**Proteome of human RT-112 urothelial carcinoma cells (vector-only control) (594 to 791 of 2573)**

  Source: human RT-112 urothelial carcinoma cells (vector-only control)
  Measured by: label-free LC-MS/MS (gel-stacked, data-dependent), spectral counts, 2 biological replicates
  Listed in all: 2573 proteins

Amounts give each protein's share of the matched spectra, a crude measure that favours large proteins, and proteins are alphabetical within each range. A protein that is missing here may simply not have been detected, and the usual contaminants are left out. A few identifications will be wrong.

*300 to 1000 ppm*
Aladin (AAAS); Complex I assembly factor ACAD9, mitochondrial (ACAD9); Golgi resident protein GCP60 (ACBD3); Actin-related protein 2 (ACTR2); Disintegrin and metalloproteinase domain-containing protein 10 (ADAM10); Mitochondrial inner membrane m-AAA protease component AFG3L2 (AFG3L2); Anterior gradient protein 2 homolog (AGR2); Aminoacyl tRNA synthase complex-interacting multifunctional protein 1 (AIMP1); Aldehyde dehydrogenase family 16 member A1 (ALDH16A1); Ankyrin-3 (ANK3); Annexin A7 (ANXA7); AP-1 complex subunit mu-2 (AP1M2); AP-3 complex subunit delta-1 (AP3D1); RNA helicase aquarius (AQR); Rho guanine nucleotide exchange factor 1 (ARHGEF1); ATPase family AAA domain-containing protein 3A (ATAD3A); Sodium/potassium-transporting ATPase subunit beta-3 (ATP1B3); ATP synthase peripheral stalk subunit b, mitochondrial (ATP5PB); V-type proton ATPase catalytic subunit A (ATP6V1A).
BAR/IMD domain-containing adapter protein 2 (BAIAP2); Ribosome biogenesis protein BOP1 (BOP1); Mitotic checkpoint protein BUB3 (BUB3); Calpain small subunit 1 (CAPNS1); CD2-associated protein (CD2AP); CD9 antigen (CD9); Cell division control protein 42 homolog (CDC42); Cadherin-1 (CDH1); Cytosolic non-specific dipeptidase (CNDP2); Procollagen galactosyltransferase 1 (COLGALT1); Copine-1 (CPNE1); Cleavage and polyadenylation specificity factor subunit 1 (CPSF1); Cleavage stimulation factor subunit 3 (CSTF3); Pro-cathepsin H (CTSH); Src substrate cortactin (CTTN); Cytochrome b5 type B (CYB5B); NADH-cytochrome b5 reductase 3 (CYB5R3); Dynactin subunit 2 (DCTN2); 2,4-dienoyl-CoA reductase [(3E)-enoyl-CoA-producing], mitochondrial (DECR1).
Delta(24)-sterol reductase (DHCR24); Exosome complex exonuclease RRP44 (DIS3); Dihydrolipoyllysine-residue succinyltransferase component of 2-oxoglutarate dehydrogenase complex, mitochondrial (DLST); DnaJ homolog subfamily A member 2 (DNAJA2); DnaJ homolog subfamily B member 1 (DNAJB1); Elongation factor 1-delta (EEF1D); EF-hand domain-containing protein D2 (EFHD2); Epidermal growth factor receptor (EGFR); Interferon-induced, double-stranded RNA-activated protein kinase (EIF2AK2); Eukaryotic translation initiation factor 3 subunit F (EIF3F); Eukaryotic translation initiation factor 3 subunit J (EIF3J); Band 4.1-like protein 1 (EPB41L1); Ephrin type-A receptor 2 (EPHA2); Epidermal growth factor receptor kinase substrate 8-like protein 2 (EPS8L2); Endoplasmic reticulum resident protein 29 (ERP29); Epithelial splicing regulatory protein 1 (ESRP1); Junctional adhesion molecule A (F11R); FAS-associated factor 2 (FAF2); Fatty acyl-CoA reductase 1 (FAR1).
Phenylalanine--tRNA ligase alpha subunit (FARSA); Protocadherin Fat 1 (FAT1); Protocadherin Fat 2 (FAT2); Four and a half LIM domains protein 2 (FHL2); Far upstream element-binding protein 3 (FUBP3); Ras GTPase-activating protein-binding protein 1 (G3BP1); Glycine--tRNA ligase (GARS1); Golgi-specific brefeldin A-resistance guanine nucleotide exchange factor 1 (GBF1); ATPase GET3 (GET3); Glutaredoxin-3 (GLRX3); Glutaminase kidney isoform, mitochondrial (GLS); GDP-mannose 4,6 dehydratase (GMDS); Guanine nucleotide-binding protein G(i) subunit alpha-3 (GNAI3); Glutathione synthetase (GSS); Trifunctional enzyme subunit beta, mitochondrial (HADHB); 3-hydroxyisobutyryl-CoA hydrolase, mitochondrial (HIBCH); Heterogeneous nuclear ribonucleoprotein A/B (HNRNPAB); Heterogeneous nuclear ribonucleoprotein H3 (HNRNPH3); Hypoxanthine-guanine phosphoribosyltransferase (HPRT1).
Hydroxysteroid dehydrogenase-like protein 2 (HSDL2); Isocitrate dehydrogenase [NAD] subunit beta, mitochondrial (IDH3B); Interferon regulatory factor 6 (IRF6); Integrin beta-6 (ITGB6); Inositol 1,4,5-trisphosphate-gated calcium channel ITPR3 (ITPR3); Importin subunit alpha-7 (KPNA6); La-related protein 1 (LARP1); LIM and SH3 domain protein 1 (LASP1); Legumain (LGMN); Vesicular integral-membrane protein VIP36 (LMAN2); Alpha-2-macroglobulin receptor-associated protein (LRPAP1); Leucine-rich repeat-containing protein 59 (LRRC59); Large subunit GTPase 1 homolog (LSG1); Mitogen-activated protein kinase 1 (MAPK1); DNA replication licensing factor MCM5 (MCM5); Microsomal glutathione S-transferase 1 (MGST1); Large ribosomal subunit protein mL44 (MRPL44); Small ribosomal subunit protein mS27 (MRPS27); Mitochondrial carrier homolog 2 (MTCH2).
Myosin regulatory light chain 12A (MYL12A); Nicotinamide phosphoribosyltransferase (NAMPT); Nicotinate phosphoribosyltransferase (NAPRT); Nuclear cap-binding protein subunit 1 (NCBP1); NADH dehydrogenase [ubiquinone] 1 alpha subcomplex subunit 9, mitochondrial (NDUFA9); NADH dehydrogenase [ubiquinone] flavoprotein 1, mitochondrial (NDUFV1); Protein Niban 2 (NIBAN2); Glycylpeptide N-tetradecanoyltransferase 1 (NMT1); 28S rRNA (cytosine(4447)-C(5))-methyltransferase (NOP2); Nucleolar protein 56 (NOP56); Vesicle-fusing ATPase (NSF); NSFL1 cofactor p47 (NSFL1C); RNA cytosine C(5)-methyltransferase NSUN2 (NSUN2); Cytosolic purine 5'-nucleotidase (NT5C2); Nuclear pore complex protein Nup133 (NUP133); Nuclear pore complex protein Nup160 (NUP160); Nuclear pore complex protein Nup93 (NUP93); Obg-like ATPase 1 (OLA1); Ubiquitin thioesterase OTUB1 (OTUB1).
Polyadenylate-binding protein 4 (PABPC4); Prenylcysteine oxidase 1 (PCYOX1); Xaa-Pro dipeptidase (PEPD); Plakophilin-3 (PKP3); Phospholipase A-2-activating protein (PLAA); Purine nucleoside phosphorylase (PNP); Polyribonucleotide nucleotidyltransferase 1, mitochondrial (PNPT1); Serine/threonine-protein phosphatase 4 regulatory subunit 1 (PPP4R1); Serine/threonine-protein phosphatase 6 catalytic subunit (PPP6C); Peroxiredoxin-5, mitochondrial (PRDX5); Protein kinase C delta type (PRKCD); Glucosidase 2 subunit beta (PRKCSH); Serine/threonine-protein kinase PRP4 homolog (PRP4K); Proteasome subunit alpha type-4 (PSMA4); Proteasome subunit beta type-5 (PSMB5); 26S proteasome regulatory subunit 4 (PSMC1); 26S proteasome non-ATPase regulatory subunit 6 (PSMD6); Periodic tryptophan protein 2 homolog (PWP2); Ras-related protein Rab-5C (RAB5C).
UV excision repair protein RAD23 homolog B (RAD23B); Ran GTPase-activating protein 1 (RANGAP1); Ras-related protein Rap-1b (RAP1B); RNA-binding protein 14 (RBM14); RNA-binding protein 39 (RBM39); Regulator of chromosome condensation (RCC1); Protein RCC2 (RCC2); Radixin (RDX); Ribonuclease inhibitor (RNH1); Large ribosomal subunit protein uL16 (RPL10); Large ribosomal subunit protein eL15 (RPL15); Large ribosomal subunit protein uL14 (RPL23); Large ribosomal subunit protein uL3 (RPL3); Large ribosomal subunit protein eL30 (RPL30); Large ribosomal subunit protein uL18 (RPL5); Large ribosomal subunit protein eL6 (RPL6); Large ribosomal subunit protein uL6 (RPL9); Small ribosomal subunit protein uS17 (RPS11); Small ribosomal subunit protein uS11 (RPS14).
Small ribosomal subunit protein uS8 (RPS15A); Ribosome-binding protein 1 (RRBP1); Ribonucleoside-diphosphate reductase large subunit (RRM1); Phosphatidylinositol-3-phosphatase SAC1 (SACM1L); Scaffold attachment factor B1 (SAFB); Histone deacetylase complex subunit SAP18 (SAP18); Serine--tRNA ligase, mitochondrial (SARS2); Myotubularin-related protein 5 (SBF1); Sec1 family domain-containing protein 1 (SCFD1); Retinoid-inducible serine carboxypeptidase (SCPEP1); Septin-7 (SEPTIN7); Sideroflexin-1 (SFXN1); Sphingosine-1-phosphate lyase 1 (SGPL1); SH3 domain-binding protein 1 (SH3BP1); Neutral amino acid transporter B(0) (SLC1A5); Mitochondrial 2-oxoglutarate/malate carrier protein (SLC25A11); Mitochondrial adenyl nucleotide antiporter SLC25A24 (SLC25A24); SWI/SNF-related matrix-associated actin-dependent regulator of chromatin subfamily A member 5 (SMARCA5); Structural maintenance of chromosomes flexible hinge domain-containing protein 1 (SMCHD1).
U2 small nuclear ribonucleoprotein A' (SNRPA1); Serine palmitoyltransferase 2 (SPTLC2); Signal recognition particle subunit SRP72 (SRP72); Signal recognition particle receptor subunit beta (SRPRB); Serine/arginine-rich splicing factor 7 (SRSF7); Serine/arginine-rich splicing factor 9 (SRSF9); Dolichyl-diphosphooligosaccharide--protein glycosyltransferase subunit STT3A (STT3A); Protein SGT1 homolog (SUGT1); Surfeit locus protein 4 (SURF4); F-box-like/WD repeat-containing protein TBL1XR1 (TBL1XR1); Transcription elongation regulator 1 (TCERG1); Mitochondrial import inner membrane translocase subunit TIM44 (TIMM44); Transmembrane emp24 domain-containing protein 10 (TMED10); Transmembrane emp24 domain-containing protein 7 (TMED7); Mitochondrial import receptor subunit TOM34 (TOMM34); Mitochondrial import receptor subunit TOM40 homolog (TOMM40); Torsin-3A (TOR3A); Transformer-2 protein homolog beta (TRA2B); tRNA methyltransferase 10 homolog C (TRMT10C).
Tubulin beta-4B chain (TUBB4B); SUMO-activating enzyme subunit 2 (UBA2); UDP-glucuronosyltransferase 1A6 (UGT1A6); Protein unc-45 homolog A (UNC45A); Cytochrome b-c1 complex subunit Rieske, mitochondrial (UQCRFS1); Ubiquitin carboxyl-terminal hydrolase 9X (USP9X); Exportin-T (XPOT); Zinc finger CCCH-type antiviral protein 1 (ZC3HAV1).